# Perilipin-5 (PLIN5), Homo sapiens

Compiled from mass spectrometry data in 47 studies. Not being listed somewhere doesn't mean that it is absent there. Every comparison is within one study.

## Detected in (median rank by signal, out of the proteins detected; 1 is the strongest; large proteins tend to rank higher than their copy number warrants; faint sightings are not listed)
* skeletal muscle fibers: #460 of 2000 (4 studies, 250 to 920)
* soleus muscle: #920 of 4700 (2 studies, 680 to 1200)
* skeletal muscle: #1100 of 2400 (11 studies, middle half 930 to 1400)
* heart left ventricle: #1900 of 5500 (3 studies, 1500 to 2900)
* right ventricle myocardium: #1400 of 2600 (1 study)
* adipocytes: #2000 of 3700 (2 studies, 1900 to 2000)
* left ventricle: #2300 of 5000 (3 studies, 1800 to 2600)
* myocardium: #1900 of 2800 (1 study)
* liver spheroids: #2800 of 5900 (1 study)
* right atrium: #2700 of 5200 (2 studies, 2500 to 2900)
* left atrium: #2800 of 5300 (1 study)
* liver: #3200 of 6600 (4 studies, 1200 to 4300)
* hepatocytes: #2800 of 4800 (4 studies, 2700 to 3500)
* subcutaneous adipose tissue: #2900 of 4800 (2 studies, 2500 to 3200)
* exocrine pancreas: #3600 of 6700 (1 study)
* interventricular septum: #3500 of 5400 (1 study)
* thoracic aorta: #4100 of 6800 (1 study)
* synovial membrane: #4600 of 7000 (1 study)
* breast: #5000 of 7300 (1 study)

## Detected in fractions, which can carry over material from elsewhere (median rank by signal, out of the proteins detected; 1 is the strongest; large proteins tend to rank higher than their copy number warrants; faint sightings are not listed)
* MCF-12F cells, mitochondria: #380 of 2100 (1 study)

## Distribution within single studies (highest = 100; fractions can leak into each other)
* adipocytes 100, white adipose tissue 77

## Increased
* rosiglitazone vs DMSO (4 days) — in vitro differentiated human SGBS adipocytes — 4.7× (n=4)
* 10 µM TBBPS vs DMSO (4 days) — in vitro differentiated human SGBS adipocytes — 5.8× (n=4)
* 10 µM TCBPS vs DMSO (4 days) — in vitro differentiated human SGBS adipocytes — 4.1× (n=4)
* rosiglitazone vs DMSO (8 days) — in vitro differentiated human SGBS adipocytes — 5.7× (n=3); this study has 3 more such comparisons
* long-term endurance training vs untrained, in men — vastus lateralis skeletal muscle of adult men — 1.4× (n=9)

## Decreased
* aortic valve stenosis vs mitral valve regurgitation — left ventricular myocardial tissue of human adults — 2.4× (n=17)

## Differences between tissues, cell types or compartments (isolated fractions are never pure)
* primary adipocytes vs stromal vascular fraction — Homo sapiens — quantified only in Primary adipocytes (n=7)
* hepatic stellate cells vs hepatocytes — Homo sapiens — quantified only in Hepatocytes (n=3)
* liver sinusoidal endothelial cells vs hepatocytes — Homo sapiens — quantified only in Hepatocytes (n=3)
* islets vs exocrine tissue, non-pregnant — Homo sapiens — 1.6× lower (n=6)
* type II vs type I fibers, before training — Homo sapiens skeletal muscle — 2.3× lower (n=12)
* type II vs type I fibers, before training — Homo sapiens skeletal muscle — 1.9× lower (n=12)
* whole adipose tissue vs stromal vascular fraction — Homo sapiens — quantified only in Adipose tissue (n=7)

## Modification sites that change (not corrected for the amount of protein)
* S140 phosphorylation (Q00G26): advanced heart failure vs non-failing control — left ventricle myocardium of adult humans — 2.7× lower (n=8)
* S203 phosphorylation (Q00G26): 30 min anti-IgM stimulation vs unstimulated, both with DMSO solvent — human BL-2 Burkitt lymphoma cells — 2.6× higher (n=2)
* S277 phosphorylation (Q00G26): advanced heart failure vs non-failing control — left ventricle myocardium of adult humans — 2.2× lower (n=8)